CELE_F53F4.16 – Uncharacterized protein in Caenorhabditis elegans

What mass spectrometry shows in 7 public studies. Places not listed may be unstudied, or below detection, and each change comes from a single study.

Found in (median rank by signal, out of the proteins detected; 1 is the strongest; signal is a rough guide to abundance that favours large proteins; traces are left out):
• whole organism; rank 2100 of 4500 (2 studies, 1800 to 2500)
• whole body; rank 3000 of 5100 (4 studies, 2200 to 3500)

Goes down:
• day 6 vs day 0, wild type, in insoluble protein aggregates from Caenorhabditis elegans: 3× (n=3)
• day 5 vs day 1 of adulthood, wild type, in whole adult C. elegans worms: 2.5× (n=4)